got2.S, Aspartate aminotransferase in Xenopus laevis [A0A1L8GFD3]

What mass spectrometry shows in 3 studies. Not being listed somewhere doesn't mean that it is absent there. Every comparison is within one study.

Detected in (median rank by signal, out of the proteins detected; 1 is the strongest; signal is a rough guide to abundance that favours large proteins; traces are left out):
oocytes  rank 73 of 5100 (1 study)
animal cap blastomeres  rank 160 of 740 (1 study)
D11 blastomere  rank 140 of 430 (1 study)

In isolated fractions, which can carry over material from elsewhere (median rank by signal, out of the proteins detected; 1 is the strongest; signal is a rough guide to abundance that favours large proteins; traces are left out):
D11 blastomere, aspirated subcellular portion  rank 150 of 1200 (1 study)